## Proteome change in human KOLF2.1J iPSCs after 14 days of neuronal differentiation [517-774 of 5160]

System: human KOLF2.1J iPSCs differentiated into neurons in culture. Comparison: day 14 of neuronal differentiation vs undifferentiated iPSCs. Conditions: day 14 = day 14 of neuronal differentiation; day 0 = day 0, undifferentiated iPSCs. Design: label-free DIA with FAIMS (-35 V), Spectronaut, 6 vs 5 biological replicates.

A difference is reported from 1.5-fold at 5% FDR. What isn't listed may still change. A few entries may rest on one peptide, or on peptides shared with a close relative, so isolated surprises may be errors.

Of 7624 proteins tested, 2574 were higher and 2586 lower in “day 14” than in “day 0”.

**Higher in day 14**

| gene | description | fold change | replicates agreeing |
| --- | --- | --- | --- |
| ALCAM | CD166 antigen | 34-fold | 6/6 |
| PEX5L | PEX5-related protein | 34-fold | 6/6 |
| CTNND2 | Catenin delta-2 | 34-fold | 6/6 |
| STEAP3 | Metalloreductase STEAP3 | 34-fold | 6/6 |
| RET | Proto-oncogene tyrosine-protein kinase receptor Ret | 33-fold | 6/6 |
| GABBR1 | Gamma-aminobutyric acid type B receptor subunit 1 | 32-fold | 6/6 |
| PPP2R5B | Serine/threonine-protein phosphatase 2A 56 kDa regulatory subunit beta isoform | 32-fold | 6/6 |
| THUMPD2 | U6 snRNA (guanine-N(2))-methyltransferase THUMPD2 | 31-fold | 5/5 |
| MAPRE3 | Microtubule-associated protein RP/EB family member 3 | 31-fold | 6/6 |
| CTNNA2 | Catenin alpha-2 | 31-fold | 6/6 |
| NCAM2 | Neural cell adhesion molecule 2 | 31-fold | 6/6 |
| LSAMP | Limbic system-associated membrane protein | 30-fold | 6/6 |
| EPHA5 | Ephrin type-A receptor 5 | 30-fold | 6/6 |
| LRFN1 | Leucine-rich repeat and fibronectin type III domain-containing protein 1 | 30-fold | 6/6 |
| KCNB2 | Potassium voltage-gated channel subfamily B member 2 | 30-fold | 6/6 |
| SYT7 | Synaptotagmin-7 | 28-fold | 6/6 |
| TMEM35A | Novel acetylcholine receptor chaperone | 28-fold | 6/6 |
| CLCN4 | H(+)/Cl(-) exchange transporter 4 | 28-fold | 6/6 |
| ATL1 | Atlastin-1 | 28-fold | 6/6 |
| MDGA1 | MAM domain-containing glycosylphosphatidylinositol anchor protein 1 | 27-fold | 6/6 |
| ADGRL3 | Adhesion G protein-coupled receptor L3 | 27-fold | 6/6 |
| SARM1 | NAD(+) hydrolase SARM1 | 27-fold | 6/6 |
| CPEB3 | Cytoplasmic polyadenylation element-binding protein 3 | 27-fold | 6/6 |
| FAM161A | Protein FAM161A | 27-fold | 4/4 |
| SYT1 | Synaptotagmin-1 | 26-fold | 6/6 |
| RIPOR1 | Rho family-interacting cell polarization regulator 1 | 26-fold | 6/6 |
| DPP6 | A-type potassium channel modulatory protein DPP6 | 26-fold | 6/6 |
| SLC8A1 | Sodium/calcium exchanger 1 | 25-fold | 6/6 |
| SEPTIN3 | Neuronal-specific septin-3 | 25-fold | 6/6 |
| SNAP91 | Clathrin coat assembly protein AP180 | 25-fold | 6/6 |
| TMEFF1 | Tomoregulin-1 | 25-fold | 6/6 |
| HSPA12A | Heat shock 70 kDa protein 12A | 24-fold | 6/6 |
| THBS3 | Thrombospondin-3 | 24-fold | 6/6 |
| SIRT2 | NAD-dependent protein deacetylase sirtuin-2 | 24-fold | 6/6 |
| PRPH | Peripherin | 23-fold | 6/6 |
| DNM1 | Dynamin-1 | 23-fold | 6/6 |
| GDI1 | Rab GDP dissociation inhibitor alpha | 23-fold | 6/6 |
| ELAVL2 | ELAV-like protein 2 | 23-fold | 6/6 |
| FBLL1 | RNA 2'-O-methyltransferase FBLL1 | 23-fold | 6/6 |
| KAZN | Kazrin | 22-fold | 6/6 |
| CCDC14 | Coiled-coil domain-containing protein 14 | 22-fold | 2/2 |
| ANO8 | Anoctamin-8 | 22-fold | 6/6 |
| PPFIA3 | Liprin-alpha-3 | 22-fold | 6/6 |
| MVB12B | Multivesicular body subunit 12B | 22-fold | 6/6 |
| ARHGAP22 | Rho GTPase-activating protein 22 | 22-fold | 6/6 |
| NACAD | NAC-alpha domain-containing protein 1 | 22-fold | 6/6 |
| ENDOD1 | Endonuclease domain-containing 1 protein | 22-fold | 6/6 |
| SFXN3 | Sideroflexin-3 | 22-fold | 6/6 |
| EPB41L3 | Band 4.1-like protein 3 | 21-fold | 6/6 |
| NRG1 | Pro-neuregulin-1, membrane-bound isoform | 21-fold | 6/6 |
| INTU | Protein inturned | 21-fold | 6/6 |
| NTRK2 | BDNF/NT-3 growth factors receptor | 21-fold | 6/6 |
| ENO2 | Gamma-enolase | 21-fold | 6/6 |
| MYO5A | Unconventional myosin-Va | 21-fold | 6/6 |
| PCBP4 | Poly(rC)-binding protein 4 | 21-fold | 6/6 |
| LRIF1 | Ligand-dependent nuclear receptor-interacting factor 1 | 21-fold | 6/6 |
| STXBP1 | Syntaxin-binding protein 1 | 20-fold | 6/6 |
| CADM1 | Cell adhesion molecule 1 | 20-fold | 6/6 |
| PLPPR3 | Phospholipid phosphatase-related protein type 3 | 20-fold | 6/6 |
| KIF21B | Kinesin-like protein KIF21B | 20-fold | 6/6 |
| NPTX1 | Neuronal pentraxin-1 | 20-fold | 5/5 |
| MAP1B | Microtubule-associated protein 1B | 19-fold | 6/6 |
| MAP1A | Microtubule-associated protein 1A | 19-fold | 6/6 |
| RAPH1 | Ras-associated and pleckstrin homology domains-containing protein 1 | 19-fold | 6/6 |
| DLL3 | Delta-like protein 3 | 19-fold | 6/6 |

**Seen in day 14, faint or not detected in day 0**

| symbol | protein name | replicates detected |
| --- | --- | --- |
| GRK3 | G protein-coupled receptor kinase 3 | 6/6 |
| KCNB1 | Potassium voltage-gated channel subfamily B member 1 | 6/6 |
| ARHGEF25 | Rho guanine nucleotide exchange factor 25 | 5/6 |
| MOSPD3 | Motile sperm domain-containing protein 3 | 5/6 |
| CAPN10 | Calpain-10 | 6/6 |
| PTGS1 | Prostaglandin G/H synthase 1 | 6/6 |
| GBA3 | Cytosolic beta-glucosidase | 5/6 |
| CRYBA1 | Beta-crystallin A3 | 6/6 |
| CPEB2 | Cytoplasmic polyadenylation element-binding protein 2 | 6/6 |
| CA10 | Carbonic anhydrase-related protein 10 | 6/6 |
| GLRA2 | Glycine receptor subunit alpha-2 | 5/6 |
| PDE4D | 3',5'-cyclic-AMP phosphodiesterase 4D | 6/6 |
| GALR1 | Galanin receptor type 1 | 6/6 |
| CDH11 | Cadherin-11 | 5/6 |
| HYCC2 | Hyccin 2 | 6/6 |
| LHX4 | LIM/homeobox protein Lhx4 | 6/6 |
| LRRTM3 | Leucine-rich repeat transmembrane neuronal protein 3 | 6/6 |
| RGS8 | Regulator of G-protein signaling 8 | 5/6 |
| JAM2 | Junctional adhesion molecule B | 6/6 |
| RHBDL3 | Rhomboid-related protein 3 | 5/6 |
| AMER3 | APC membrane recruitment protein 3 | 6/6 |
| SLC22A23 | Solute carrier family 22 member 23 | 6/6 |
| OPHN1 | Oligophrenin-1 | 6/6 |
| PRSS12 | Neurotrypsin | 5/6 |
| HAPLN1 | Hyaluronan and proteoglycan link protein 1 | 6/6 |
| BACE1 | Beta-secretase 1 | 6/6 |
| PNMA8C | Paraneoplastic antigen-like protein 8C | 6/6 |
| MAB21L1/MAB21L2 | Putative nucleotidyltransferase MAB21L1 | 5/6 |
| CCSER1 | Serine-rich coiled-coil domain-containing protein 1 | 6/6 |
| MFSD6 | Major facilitator superfamily domain containing 6 | 5/6 |
| PCDH19 | Protocadherin-19 | 5/6 |
| MAPK11 | Mitogen-activated protein kinase 11 | 5/6 |
| ACHE | Acetylcholinesterase | 5/6 |
| ANKH | Mineralization regulator ANKH | 5/6 |
| GPR155 | Lysosomal cholesterol signaling protein | 6/6 |
| EIF4E3 | Eukaryotic translation initiation factor 4E type 3 | 5/6 |
| KLHDC8A | Kelch domain-containing protein 8A | 6/6 |
| TMCC2 | Transmembrane and coiled-coil domains protein 2 | 6/6 |
| TMEM169 | Transmembrane protein 169 | 6/6 |
| NRSN2 | Neurensin-2 | 6/6 |
| PIP5KL1 | Phosphatidylinositol 4-phosphate 5-kinase-like protein 1 | 5/6 |
| STRADB | STE20-related kinase adapter protein beta | 5/6 |
| CRPPA | D-ribitol-5-phosphate cytidylyltransferase | 6/6 |
| SLC8A3 | Sodium/calcium exchanger 3 | 5/6 |
| TAFA2 | Chemokine-like protein TAFA-2 | 5/6 |
| ADAM12 | Disintegrin and metalloproteinase domain-containing protein 12 | 5/6 |
| INAFM1 | Putative transmembrane protein INAFM1 | 5/6 |
| SLC35E2B | Solute carrier family 35 member E2B | 5/6 |
| SCN7A | Sodium channel protein type 7 subunit alpha | 6/6 |
| ZHX1 | Zinc fingers and homeoboxes protein 1 | 6/6 |
| NTRK1 | High affinity nerve growth factor receptor | 6/6 |
| SCN2A | Sodium channel protein type 2 subunit alpha | 6/6 |
| RNF157 | E3 ubiquitin ligase RNF157 | 5/6 |
| LRRC73 | Leucine-rich repeat-containing protein 73 | 6/6 |
| OLFM3 | Noelin-3 | 6/6 |
| GDNF | Glial cell line-derived neurotrophic factor | 6/6 |
| PCSK1 | Neuroendocrine convertase 1 | 5/6 |
| CNTN6 | Contactin-6 | 5/6 |
| GRIA3 | Glutamate receptor 3 | 5/6 |
| NSMF | NMDA receptor synaptonuclear signaling and neuronal migration factor | 6/6 |
| ST3GAL5 | Lactosylceramide alpha-2,3-sialyltransferase | 5/6 |
| PLPPR4 | Phospholipid phosphatase-related protein type 4 | 5/6 |
| AKAP6 | A-kinase anchor protein 6 | 5/6 |

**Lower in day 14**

| gene name | description | fold change | replicates agreeing |
| --- | --- | --- | --- |
| CHEK2 | Serine/threonine-protein kinase Chk2 | 13-fold | 5/5 |
| SOX13 | Transcription factor SOX-13 | 13-fold | 2/2 |
| RBM47 | RNA-binding protein 47 | 13-fold | 4/4 |
| RAB34 | Ras-related protein Rab-34 | 13-fold | 6/6 |
| DNMT3A | DNA (cytosine-5)-methyltransferase 3A | 13-fold | 6/6 |
| MAP7D3 | MAP7 domain-containing protein 3 | 13-fold | 6/6 |
| LAMB2 | Laminin subunit beta-2 | 13-fold | 4/4 |
| TRMT13 | tRNA:m(4)X modification enzyme TRM13 homolog | 12-fold | 3/3 |
| TCF3 |  | 12-fold | 6/6 |
| CRTAP | Cartilage-associated protein | 12-fold | 4/4 |
| CDK2 | Cyclin-dependent kinase 2 | 12-fold | 6/6 |
| EPPK1 | Epiplakin | 12-fold | 6/6 |
| ZC3H15 | Zinc finger CCCH domain-containing protein 15 | 12-fold | 6/6 |
| CDK4 | Cyclin-dependent kinase 4 | 12-fold | 6/6 |
| WRN | Bifunctional 3'-5' exonuclease/ATP-dependent helicase WRN | 12-fold | 2/2 |
| NASP | Nuclear autoantigenic sperm protein | 12-fold | 6/6 |
| ARHGEF10 | Rho guanine nucleotide exchange factor 10 | 12-fold | 5/5 |
| CUX1 | Protein CASP | 11-fold | 5/5 |
| ALPL | Alkaline phosphatase, tissue-nonspecific isozyme | 11-fold | 6/6 |
| KIAA1143 | Uncharacterized protein KIAA1143 | 11-fold | 4/4 |
| INF2 | Inverted formin-2 | 11-fold | 6/6 |
| MMP25 | Matrix metalloproteinase-25 | 11-fold | 4/4 |
| TIMELESS | Protein timeless homolog | 11-fold | 2/2 |
| SIX4 | Homeobox protein SIX4 | 11-fold | 3/3 |
| SORL1 | Sortilin-related receptor | 11-fold | 3/3 |
| JADE3 | Protein Jade-3 | 11-fold | 6/6 |
| STX3 | Syntaxin-3 | 11-fold | 4/4 |
| LRR1 | Leucine-rich repeat protein 1 | 11-fold | 2/2 |
| LCP1 | Plastin-2 | 11-fold | 2/2 |
| TENM2 | Teneurin-2 | 11-fold | 6/6 |
| ING2 | Inhibitor of growth protein 2 | 11-fold | 4/4 |
| LARP4 | La-related protein 4 | 11-fold | 6/6 |
| MYSM1 | Deubiquitinase MYSM1 | 10-fold | 4/4 |
| GPX8 | Probable glutathione peroxidase 8 | 10-fold | 6/6 |
| GALNT7 | N-acetylgalactosaminyltransferase 7 | 10-fold | 6/6 |
| PRMT2 | Protein arginine N-methyltransferase 2 | 10-fold | 6/6 |
| ZNF121 | Zinc finger protein 121 | 10-fold | 4/4 |
| FGFR2 | Fibroblast growth factor receptor 2 | 10-fold | 6/6 |
| LAMB1 | Laminin subunit beta-1 | 10-fold | 6/6 |
| ENPP1 | Ectonucleotide pyrophosphatase/phosphodiesterase family member 1 | 10-fold | 6/6 |
| MUC19 | Mucin-19 | 10-fold | 3/3 |
| PXDN | Peroxidasin homolog | 10-fold | 6/6 |
| CHTF18 | Chromosome transmission fidelity protein 18 homolog | 10-fold | 6/6 |
| FHL2 | Four and a half LIM domains protein 2 | 9.9-fold | 6/6 |
| ATR | Serine/threonine-protein kinase ATR | 9.9-fold | 5/5 |
| LRRC1 | Leucine-rich repeat-containing protein 1 | 9.8-fold | 3/3 |
| LOXL2 | Lysyl oxidase homolog 2 | 9.8-fold | 2/2 |
| KIF4A | Chromosome-associated kinesin KIF4A | 9.7-fold | 6/6 |
| KPNA2 | Importin subunit alpha-1 | 9.7-fold | 6/6 |
| TONSL | Tonsoku-like protein | 9.7-fold | 5/5 |
| FLNA | Filamin-A | 9.6-fold | 6/6 |
| SFRP1 | Secreted frizzled-related protein 1 | 9.6-fold | 6/6 |
| WDR75 | WD repeat-containing protein 75 | 9.6-fold | 6/6 |
| LIN28A | Protein lin-28 homolog A | 9.6-fold | 6/6 |
| CEP131 | Centrosomal protein of 131 kDa | 9.6-fold | 6/6 |
| KNOP1 | Lysine-rich nucleolar protein 1 | 9.5-fold | 6/6 |
| JADE1 | Protein Jade-1 | 9.5-fold | 6/6 |
| POLA2 | DNA polymerase alpha subunit B | 9.5-fold | 2/2 |
| MCMBP | Mini-chromosome maintenance complex-binding protein | 9.5-fold | 6/6 |
| CSRP2 | Cysteine and glycine-rich protein 2 | 9.4-fold | 6/6 |
| RAD18 | E3 ubiquitin-protein ligase RAD18 | 9.4-fold | 2/2 |
| CCNH | Cyclin-H | 9.4-fold | 4/4 |
| RRBP1 | Ribosome-binding protein 1 | 9.1-fold | 6/6 |
| SERPINH1 | Serpin H1 | 9.1-fold | 6/6 |
| ZNF589 | Zinc finger protein 589 | 9.1-fold | 3/3 |

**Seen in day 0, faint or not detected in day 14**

| gene name | protein name | replicates detected |
| --- | --- | --- |
| SGO2 | Shugoshin 2 | 5/5 |
| SCNN1A | Epithelial sodium channel subunit alpha | 4/5 |
| NPHP3 | Nephrocystin-3 | 5/5 |
| THBS1 | Thrombospondin-1 | 5/5 |
| XYLT2 | Xylosyltransferase 2 | 5/5 |
| TFPI2 | Tissue factor pathway inhibitor 2 | 5/5 |
| WRAP73 | WD repeat-containing protein WRAP73 | 5/5 |
| BMP2K | BMP-2-inducible protein kinase | 5/5 |
| TAPBP | Tapasin | 5/5 |
| AMER1 | APC membrane recruitment protein 1 | 5/5 |
| MAZ | Myc-associated zinc finger protein | 5/5 |
| CCDC88B | Coiled-coil domain-containing protein 88B | 5/5 |
| SUV39H1 | Histone-lysine N-methyltransferase SUV39H1 | 5/5 |
| IDO1 | Indoleamine 2,3-dioxygenase 1 | 5/5 |
| CDC20 | Cell division cycle protein 20 homolog | 5/5 |
| SHROOM3 | Protein Shroom3 | 5/5 |
| SPC25 | Kinetochore protein Spc25 | 5/5 |
| EGFL7 | Epidermal growth factor-like protein 7 | 5/5 |
| RNF26 | E3 ubiquitin-protein ligase RNF26 | 5/5 |
| SEC14L4 | SEC14-like protein 4 | 5/5 |
| NACC2 | Nucleus accumbens-associated protein 2 | 5/5 |
| PLEKHG4B | Pleckstrin homology domain-containing family G member 4B | 5/5 |
| PRKCQ | Protein kinase C theta type | 5/5 |
| CCDC59 | Thyroid transcription factor 1-associated protein 26 | 5/5 |
| HSPBAP1 | HSPB1-associated protein 1 | 5/5 |
| TM7SF3 | Transmembrane 7 superfamily member 3 | 5/5 |
| TGIF1 | Homeobox protein TGIF1 | 5/5 |
| RIMKLB | Beta-citrylglutamate synthase B | 5/5 |
| CARNMT1 | Carnosine N-methyltransferase | 5/5 |
| ATF7-NPFF | ATF7-NPFF readthrough | 5/5 |
| SP1 | Transcription factor Sp1 | 5/5 |
| PALS1 | Protein PALS1 | 5/5 |
| SLC7A2 | Cationic amino acid transporter 2 | 5/5 |
| CCDC77 | Coiled-coil domain-containing protein 77 | 5/5 |
| PLCG2 | 1-phosphatidylinositol 4,5-bisphosphate phosphodiesterase gamma-2 | 5/5 |
| MAML1 | Mastermind-like protein 1 | 5/5 |
| TFAP4 | Transcription factor AP-4 | 5/5 |
| LENG1 | Leukocyte receptor cluster member 1 | 5/5 |
| MRFAP1L1/MRFAP1 | MORF4 family-associated protein 1-like 1 | 5/5 |
| SAPCD2 | Suppressor APC domain-containing protein 2 | 5/5 |
| RBM23 | Probable RNA-binding protein 23 | 5/5 |
| IRF6 | Interferon regulatory factor 6 | 5/5 |
| USP36 | Ubiquitin carboxyl-terminal hydrolase 36 | 5/5 |
| ZFP36L2 | mRNA decay activator protein ZFP36L2 | 5/5 |
| RBMS2 | RNA-binding motif, single-stranded-interacting protein 2 | 5/5 |
| CDC25C | M-phase inducer phosphatase 3 | 5/5 |
| GCNT2 |  | 5/5 |
| RAD51 | DNA repair protein RAD51 homolog 1 | 5/5 |
| SNAP23 | Synaptosomal-associated protein 23 | 5/5 |
| NOS1AP | Carboxyl-terminal PDZ ligand of neuronal nitric oxide synthase protein | 5/5 |
| CENPK | Centromere protein K | 5/5 |
| CDC7 | Cell division cycle 7-related protein kinase | 5/5 |
| GPR143 | G-protein coupled receptor 143 | 5/5 |
| ARHGEF19 | Rho guanine nucleotide exchange factor 19 | 5/5 |
| CPNE8 | Copine-8 | 5/5 |
| ZNF511 | Zinc finger protein 511 | 5/5 |
| STAP2 | Signal-transducing adaptor protein 2 | 5/5 |
| TRIM5 | Tripartite motif-containing protein 5 | 5/5 |
| EURL | Protein EURL homolog | 5/5 |
| LRP4 | Low-density lipoprotein receptor-related protein 4 | 5/5 |
| CHRAC1 | Chromatin accessibility complex protein 1 | 5/5 |
| B3GNT2 | N-acetyllactosaminide beta-1,3-N-acetylglucosaminyltransferase 2 | 5/5 |
| TPCN1 | Two pore channel protein 1 | 5/5 |
| TRIML2 | Probable E3 ubiquitin-protein ligase TRIML2 | 5/5 |
| RAB38 | Ras-related protein Rab-38 | 5/5 |